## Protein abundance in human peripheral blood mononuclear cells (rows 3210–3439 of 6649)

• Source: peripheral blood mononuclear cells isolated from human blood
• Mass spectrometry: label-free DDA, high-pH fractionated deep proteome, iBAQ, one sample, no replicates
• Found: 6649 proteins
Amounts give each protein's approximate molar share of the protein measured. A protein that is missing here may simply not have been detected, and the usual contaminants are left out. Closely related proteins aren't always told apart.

H1-1 (Histone H1.1) [Q02539]: 13 ppm; ERMP1 (Endoplasmic reticulum metallopeptidase 1) [Q7Z2K6]: 13 ppm; NCOA7 (Nuclear receptor coactivator 7) [Q8NI08]: 13 ppm; BLOC1S4 (Biogenesis of lysosome-related organelles complex 1 subunit 4) [Q9NUP1]: 13 ppm; UBE2Q1 (Ubiquitin-conjugating enzyme E2 Q1) [Q7Z7E8]: 13 ppm; BPNT2 (Golgi-resident adenosine 3',5'-bisphosphate 3'-phosphatase) [Q9NX62]: 13 ppm; BORCS6 (BLOC-1-related complex subunit 6) [Q96GS4]: 13 ppm; NAT10 (RNA cytidine acetyltransferase) [Q9H0A0]: 13 ppm; PDK3 ([Pyruvate dehydrogenase (acetyl-transferring)] kinase isozyme 3, mitochondrial) [Q15120]: 13 ppm; PCYT2 (Ethanolamine-phosphate cytidylyltransferase) [Q99447]: 13 ppm; VPS35L (VPS35 endosomal protein-sorting factor-like) [Q7Z3J2]: 13 ppm; CHMP1B (Charged multivesicular body protein 1b) [Q7LBR1]: 13 ppm; MRPL19 (Large ribosomal subunit protein bL19m) [P49406]: 13 ppm; TYK2 (Non-receptor tyrosine-protein kinase TYK2) [P29597]: 13 ppm; ACOT8 (Acyl-coenzyme A thioesterase 8) [O14734]: 13 ppm; TSPAN32 (Tetraspanin-32) [Q96QS1]: 13 ppm; CCDC88B (Coiled-coil domain-containing protein 88B) [A6NC98]: 13 ppm; GPALPP1 (GPALPP motifs-containing protein 1) [Q8IXQ4]: 13 ppm.
PRKAB2 (5'-AMP-activated protein kinase subunit beta-2) [O43741]: 13 ppm; SHFL (Shiftless antiviral inhibitor of ribosomal frameshifting protein) [Q9NUL5]: 13 ppm; MYO1C (Unconventional myosin-Ic) [O00159]: 13 ppm; RIPK1 (Receptor-interacting serine/threonine-protein kinase 1) [Q13546]: 13 ppm; OSBPL8 (Oxysterol-binding protein-related protein 8) [Q9BZF1]: 13 ppm; PI4KA (Phosphatidylinositol 4-kinase alpha) [P42356]: 13 ppm; DGUOK (Deoxyguanosine kinase, mitochondrial) [Q16854]: 13 ppm; POGLUT3 (Protein O-glucosyltransferase 3) [Q7Z4H8]: 13 ppm; CSNK1A1 (Casein kinase I isoform alpha) [P48729]: 13 ppm; RBM15 (RNA-binding protein 15) [Q96T37]: 13 ppm; PFKM (ATP-dependent 6-phosphofructokinase, muscle type) [P08237]: 13 ppm; NECTIN2 (Nectin-2) [Q92692]: 13 ppm; LGALS8 (Galectin-8) [O00214]: 13 ppm; GCHFR (GTP cyclohydrolase 1 feedback regulatory protein) [P30047]: 13 ppm; RELCH (RAB11-binding protein RELCH) [Q9P260]: 13 ppm; TMEM205 (Transmembrane protein 205) [Q6UW68]: 13 ppm; CDC26 (Anaphase-promoting complex subunit CDC26) [Q8NHZ8]: 13 ppm; VPS11 (Vacuolar protein sorting-associated protein 11 homolog) [Q9H270]: 13 ppm.
NUP88 (Nuclear pore complex protein Nup88) [Q99567]: 13 ppm; PANK4 (4'-phosphopantetheine phosphatase) [Q9NVE7]: 13 ppm; MRPL44 (Large ribosomal subunit protein mL44) [Q9H9J2]: 13 ppm; CD55 (Complement decay-accelerating factor) [P08174]: 13 ppm; TBC1D17 (TBC1 domain family member 17) [Q9HA65]: 13 ppm; PAK1 (Serine/threonine-protein kinase PAK 1) [Q13153]: 13 ppm; AGL (Glycogen debranching enzyme) [P35573]: 13 ppm; MCM6 (DNA replication licensing factor MCM6) [Q14566]: 13 ppm; CLEC3B (Tetranectin) [P05452]: 13 ppm; SDHAF4 (Succinate dehydrogenase assembly factor 4, mitochondrial) [Q5VUM1]: 13 ppm; SCYL1 (N-terminal kinase-like protein) [Q96KG9]: 13 ppm; IMPA2 (Inositol monophosphatase 2) [O14732]: 13 ppm; MRPS31 (Small ribosomal subunit protein mS31) [Q92665]: 13 ppm; BCKDHB (2-oxoisovalerate dehydrogenase subunit beta, mitochondrial) [P21953]: 13 ppm; APOL3 (Apolipoprotein L3) [O95236]: 13 ppm; TPSAB1/TPSB2 (Tryptase alpha/beta-1) [Q15661]: 13 ppm; DPP4 (Dipeptidyl peptidase 4) [P27487]: 13 ppm; TMEM263 (Transmembrane protein 263) [Q8WUH6]: 13 ppm.
FLI1 (Friend leukemia integration 1 transcription factor) [Q01543]: 13 ppm; CFDP1 (Craniofacial development protein 1) [Q9UEE9]: 13 ppm; PPP4R2 (Serine/threonine-protein phosphatase 4 regulatory subunit 2) [Q9NY27]: 13 ppm; LANCL2 (LanC-like protein 2) [Q9NS86]: 12 ppm; THAP11 (THAP domain-containing protein 11) [Q96EK4]: 12 ppm; SYTL1 (Synaptotagmin-like protein 1) [Q8IYJ3]: 12 ppm; GNB5 (Guanine nucleotide-binding protein subunit beta-5) [O14775]: 12 ppm; ATP6V0A1 (V-type proton ATPase 116 kDa subunit a 1) [Q93050]: 12 ppm; ATXN7L3B (Ataxin-7-like protein 3B) [Q96GX2]: 12 ppm; WASHC5 (WASH complex subunit 5) [Q12768]: 12 ppm; CFAP20 (Cilia- and flagella-associated protein 20) [Q9Y6A4]: 12 ppm; SHPK (Sedoheptulokinase) [Q9UHJ6]: 12 ppm; VMA12 (Vacuolar ATPase assembly protein VMA12) [Q8N511]: 12 ppm; ACY1 (Aminoacylase-1) [Q03154]: 12 ppm; FRG1 (Protein FRG1) [Q14331]: 12 ppm; TRAF6 (TNF receptor-associated factor 6) [Q9Y4K3]: 12 ppm; MSH2 (DNA mismatch repair protein Msh2) [P43246]: 12 ppm; ISCA2 (Iron-sulfur cluster assembly 2 homolog, mitochondrial) [Q86U28]: 12 ppm.
METTL14 (N(6)-adenosine-methyltransferase non-catalytic subunit METTL14) [Q9HCE5]: 12 ppm; BAD (Bcl2-associated agonist of cell death) [Q92934]: 12 ppm; DENND10/DENND10P1 (DENN domain-containing protein 10) [Q8TCE6]: 12 ppm; OTULINL (Inactive ubiquitin thioesterase OTULINL) [Q9NUU6]: 12 ppm; RHOT2 (Mitochondrial Rho GTPase 2) [Q8IXI1]: 12 ppm; BAZ1B (Tyrosine-protein kinase BAZ1B) [Q9UIG0]: 12 ppm; SPART (Spartin) [Q8N0X7]: 12 ppm; FHIT (Bis(5'-adenosyl)-triphosphatase) [P49789]: 12 ppm; MRPL30 (Large ribosomal subunit protein uL30m) [Q8TCC3]: 12 ppm; CD37 (Leukocyte antigen CD37) [P11049]: 12 ppm; TLR2 (Toll-like receptor 2) [O60603]: 12 ppm; GAPT (Protein GAPT) [Q8N292]: 12 ppm; YLPM1 (YLP motif-containing protein 1) [P49750]: 12 ppm; SEC16A (Protein transport protein Sec16A) [O15027]: 12 ppm; SLC25A15 (Mitochondrial ornithine transporter 1) [Q9Y619]: 12 ppm; TATDN1 (Deoxyribonuclease TATDN1) [Q6P1N9]: 12 ppm; EPB41L3 (Band 4.1-like protein 3) [Q9Y2J2]: 12 ppm; IDH3G (Isocitrate dehydrogenase [NAD] subunit gamma, mitochondrial) [P51553]: 12 ppm.
RNF20 (E3 ubiquitin-protein ligase BRE1A) [Q5VTR2]: 12 ppm; HSD17B8 ((3R)-3-hydroxyacyl-CoA dehydrogenase) [Q92506]: 12 ppm; VPS51 (Vacuolar protein sorting-associated protein 51 homolog) [Q9UID3]: 12 ppm; MBP (Myelin basic protein) [P02686]: 12 ppm; SCRN3 (Secernin-3) [Q0VDG4]: 12 ppm; ABCC4 (ATP-binding cassette sub-family C member 4) [O15439]: 12 ppm; SYNE3 (Nesprin-3) [Q6ZMZ3]: 12 ppm; LSS (Lanosterol synthase) [P48449]: 12 ppm; RBX1 (E3 ubiquitin-protein ligase RBX1) [P62877]: 12 ppm; VCAN (Versican core protein) [P13611]: 12 ppm; CUL1 (Cullin-1) [Q13616]: 12 ppm; ITM2B (Integral membrane protein 2B) [Q9Y287]: 12 ppm; ADCY6 (Adenylate cyclase type 6) [O43306]: 12 ppm; ALG11 (GDP-Man:Man(3)GlcNAc(2)-PP-Dol alpha-1,2-mannosyltransferase) [Q2TAA5]: 12 ppm; SUPT5H (Transcription elongation factor SPT5) [O00267]: 12 ppm; GALE (UDP-glucose 4-epimerase) [Q14376]: 12 ppm; SRPK2 (SRSF protein kinase 2) [P78362]: 12 ppm; ACSF2 (Medium-chain acyl-CoA ligase ACSF2, mitochondrial) [Q96CM8]: 12 ppm.
AP1G2 (AP-1 complex subunit gamma-like 2) [O75843]: 12 ppm; AZGP1 (Zinc-alpha-2-glycoprotein) [P25311]: 12 ppm; DGLUCY (D-glutamate cyclase, mitochondrial) [Q7Z3D6]: 12 ppm; GTPBP1 (GTP-binding protein 1) [O00178]: 12 ppm; MAP3K5 (Mitogen-activated protein kinase kinase kinase 5) [Q99683]: 12 ppm; HLA-C (HLA class I histocompatibility antigen, C alpha chain) [P10321]: 12 ppm; STX5 (Syntaxin-5) [Q13190]: 12 ppm; LOXL3 (Lysyl oxidase homolog 3) [P58215]: 12 ppm; ASCC2 (Activating signal cointegrator 1 complex subunit 2) [Q9H1I8]: 12 ppm; ANKMY2 (Ankyrin repeat and MYND domain-containing protein 2) [Q8IV38]: 12 ppm; NAT1 (Arylamine N-acetyltransferase 1) [P18440]: 12 ppm; NDE1 (Nuclear distribution protein nudE homolog 1) [Q9NXR1]: 12 ppm; GOSR1 (Golgi SNAP receptor complex member 1) [O95249]: 12 ppm; STARD3NL (STARD3 N-terminal-like protein) [O95772]: 12 ppm; FTO (Alpha-ketoglutarate-dependent dioxygenase FTO) [Q9C0B1]: 12 ppm; POLR1D (DNA-directed RNA polymerases I and III subunit RPAC2) [A0A0R4J2F3]: 12 ppm; AKR1D1 (Aldo-keto reductase family 1 member D1) [P51857]: 12 ppm; ZC3H4 (Zinc finger CCCH domain-containing protein 4) [Q9UPT8]: 12 ppm.
CHMP1A (Charged multivesicular body protein 1a) [Q9HD42]: 12 ppm; HSPA14 (Heat shock 70 kDa protein 14) [Q0VDF9]: 12 ppm; MRPL15 (Large ribosomal subunit protein uL15m) [Q9P015]: 12 ppm; LYSMD3 (LysM and putative peptidoglycan-binding domain-containing protein 3) [Q7Z3D4]: 12 ppm; YIF1B (Protein YIF1B) [Q5BJH7]: 12 ppm; NUP133 (Nuclear pore complex protein Nup133) [Q8WUM0]: 12 ppm; UBL7 (Ubiquitin-like protein 7) [Q96S82]: 12 ppm; DTNBP1 (Dysbindin) [Q96EV8]: 12 ppm; XPOT (Exportin-T) [O43592]: 12 ppm; FGD4 (FYVE, RhoGEF and PH domain-containing protein 4) [Q96M96]: 12 ppm; PLXNB2 (Plexin-B2) [O15031]: 12 ppm; RBM26 (RNA-binding protein 26) [Q5T8P6]: 12 ppm; ACSF3 (Malonate--CoA ligase ACSF3, mitochondrial) [Q4G176]: 12 ppm; RBM27 (RNA-binding protein 27) [Q9P2N5]: 12 ppm; LILRB2 (Leukocyte immunoglobulin-like receptor subfamily B member 2) [Q8N423]: 12 ppm; H6PD (GDH/6PGL endoplasmic bifunctional protein) [O95479]: 12 ppm; GK/GK3 (Glycerol kinase) [P32189]: 12 ppm; WASHC4 (WASH complex subunit 4) [Q2M389]: 12 ppm.
UACA (Uveal autoantigen with coiled-coil domains and ankyrin repeats) [Q9BZF9]: 12 ppm; PTPRA (Receptor-type tyrosine-protein phosphatase alpha) [P18433]: 12 ppm; A1BG (Alpha-1B-glycoprotein) [P04217]: 12 ppm; DHODH (Dihydroorotate dehydrogenase (quinone), mitochondrial) [Q02127]: 12 ppm; OSBPL9 (Oxysterol-binding protein-related protein 9) [Q96SU4]: 12 ppm; SKIC3 (Superkiller complex protein 3) [Q6PGP7]: 12 ppm; CDK6 (Cyclin-dependent kinase 6) [Q00534]: 12 ppm; COMMD4 (COMM domain-containing protein 4) [Q9H0A8]: 12 ppm; JAK1 (Tyrosine-protein kinase JAK1) [P23458]: 12 ppm; SIGLEC5 (Sialic acid-binding Ig-like lectin 5) [O15389]: 12 ppm; PPP2R5C (Serine/threonine-protein phosphatase 2A 56 kDa regulatory subunit gamma isoform) [Q13362]: 12 ppm; HAT1 (Histone acetyltransferase type B catalytic subunit) [O14929]: 12 ppm; FAS (Tumor necrosis factor receptor superfamily member 6) [P25445]: 12 ppm; RCN2 (Reticulocalbin-2) [Q14257]: 12 ppm; GNPNAT1 (Glucosamine 6-phosphate N-acetyltransferase) [Q96EK6]: 12 ppm; GFM1 (Elongation factor G, mitochondrial) [Q96RP9]: 12 ppm; GBF1 (Golgi-specific brefeldin A-resistance guanine nucleotide exchange factor 1) [Q92538]: 12 ppm; BABAM1 (BRISC and BRCA1-A complex member 1) [Q9NWV8]: 12 ppm.
TBC1D2 (TBC1 domain family member 2A) [Q9BYX2]: 12 ppm; SAMSN1 (SAM domain-containing protein SAMSN-1) [Q9NSI8]: 12 ppm; SLC9A1 (Sodium/hydrogen exchanger 1) [P19634]: 12 ppm; ANO10 (Anoctamin-10) [Q9NW15]: 12 ppm; EIF2B4 (Translation initiation factor eIF2B subunit delta) [Q9UI10]: 12 ppm; DLG1 (Disks large homolog 1) [Q12959]: 12 ppm; MICU2 (Calcium uptake protein 2, mitochondrial) [Q8IYU8]: 12 ppm; MAP4K2 (Mitogen-activated protein kinase kinase kinase kinase 2) [Q12851]: 11 ppm; RASA2 (Ras GTPase-activating protein 2) [Q15283]: 11 ppm; LIMD1 (LIM domain-containing protein 1) [Q9UGP4]: 11 ppm; RAB20 (Ras-related protein Rab-20) [Q9NX57]: 11 ppm; PM20D2 (Xaa-Arg dipeptidase) [Q8IYS1]: 11 ppm; ALG13 (UDP-N-acetylglucosamine transferase subunit ALG13) [Q9NP73]: 11 ppm; LILRA6 (Leukocyte immunoglobulin like receptor A6) [A0A0G2JPR9]: 11 ppm; NADK2 (NAD kinase 2, mitochondrial) [Q4G0N4]: 11 ppm; UTP3 (Something about silencing protein 10) [Q9NQZ2]: 11 ppm; NMT2 (Glycylpeptide N-tetradecanoyltransferase 2) [O60551]: 11 ppm; ARID1A (AT-rich interactive domain-containing protein 1A) [O14497]: 11 ppm.
PHKB (Phosphorylase b kinase regulatory subunit beta) [Q93100]: 11 ppm; GTF2E2 (Transcription initiation factor IIE subunit beta) [P29084]: 11 ppm; CSNK1G3 (Casein kinase I isoform gamma-3) [Q9Y6M4]: 11 ppm; CPNE2 (Copine-2) [Q96FN4]: 11 ppm; AKAP8 (A-kinase anchor protein 8) [O43823]: 11 ppm; QNG1 (Queuosine 5'-phosphate N-glycosylase/hydrolase) [Q5T6V5]: 11 ppm; ZMAT2 (Zinc finger matrin-type protein 2) [Q96NC0]: 11 ppm; WDR43 (WD repeat-containing protein 43) [Q15061]: 11 ppm; ATM (Serine-protein kinase ATM) [Q13315]: 11 ppm; MSI2 (RNA-binding protein Musashi homolog 2) [Q96DH6]: 11 ppm; UTP11 (Probable U3 small nucleolar RNA-associated protein 11) [Q9Y3A2]: 11 ppm; GLUL (Glutamine synthetase) [P15104]: 11 ppm; TFEB (Transcription factor EB) [P19484]: 11 ppm; IBA57 (Iron-sulfur cluster assembly factor IBA57, mitochondrial) [Q5T440]: 11 ppm; RBM22 (Pre-mRNA-splicing factor RBM22) [Q9NW64]: 11 ppm; GOLGA2 (Golgin subfamily A member 2) [Q08379]: 11 ppm; MZT1 (Mitotic-spindle organizing protein 1) [Q08AG7]: 11 ppm; PRKAR1B (cAMP-dependent protein kinase type I-beta regulatory subunit) [P31321]: 11 ppm.
ARMH3 (Armadillo-like helical domain-containing protein 3) [Q5T2E6]: 11 ppm; NUMB (Protein numb homolog) [P49757]: 11 ppm; PDLIM4 (PDZ and LIM domain 4) [C9J542]: 11 ppm; THEMIS (Protein THEMIS) [Q8N1K5]: 11 ppm; OCIAD2 (OCIA domain-containing protein 2) [Q56VL3]: 11 ppm; RAB12 (Ras-related protein Rab-12) [Q6IQ22]: 11 ppm; TBL2 (Transducin beta-like protein 2) [Q9Y4P3]: 11 ppm; WIPI1 (WD repeat domain phosphoinositide-interacting protein 1) [Q5MNZ9]: 11 ppm; NME3 (Nucleoside diphosphate kinase 3) [Q13232]: 11 ppm; RCHY1 (RING finger and CHY zinc finger domain-containing protein 1) [Q96PM5]: 11 ppm; SLC2A1 (Solute carrier family 2, facilitated glucose transporter member 1) [P11166]: 11 ppm; MPRIP (Myosin phosphatase Rho interacting protein) [H0Y2S9]: 11 ppm; TOR2A (Torsin-2A) [Q5JU69]: 11 ppm; UBE3C (Ubiquitin-protein ligase E3C) [Q15386]: 11 ppm; MTX1 (Metaxin-1) [Q13505]: 11 ppm; PARP4 (Protein mono-ADP-ribosyltransferase PARP4) [Q9UKK3]: 11 ppm; CIB1 (Calcium and integrin-binding protein 1) [Q99828]: 11 ppm; TBC1D9B (TBC1 domain family member 9B) [Q66K14]: 11 ppm.
EFNB1 (Ephrin-B1) [P98172]: 11 ppm; MRPS18B (Small ribosomal subunit protein mS40) [Q9Y676]: 11 ppm; MRRF (Ribosome-recycling factor, mitochondrial) [Q96E11]: 11 ppm; FAM234A (Protein FAM234A) [Q9H0X4]: 11 ppm; SAP130 (Histone deacetylase complex subunit SAP130) [Q9H0E3]: 11 ppm; FXR1 (RNA-binding protein FXR1) [P51114]: 11 ppm; SERPINF1 (Pigment epithelium-derived factor) [P36955]: 11 ppm; CPSF4 (Cleavage and polyadenylation specificity factor subunit 4) [O95639]: 11 ppm; DIS3 (Exosome complex exonuclease RRP44) [Q9Y2L1]: 11 ppm; DENND4C (DENN domain-containing protein 4C) [Q5VZ89]: 11 ppm; NUP205 (Nuclear pore complex protein Nup205) [Q92621]: 11 ppm; B3GAT3 (Galactosylgalactosylxylosylprotein 3-beta-glucuronosyltransferase 3) [O94766]: 11 ppm; LARP1 (La-related protein 1) [Q6PKG0]: 11 ppm; MRPS7 (Small ribosomal subunit protein uS7m) [Q9Y2R9]: 11 ppm.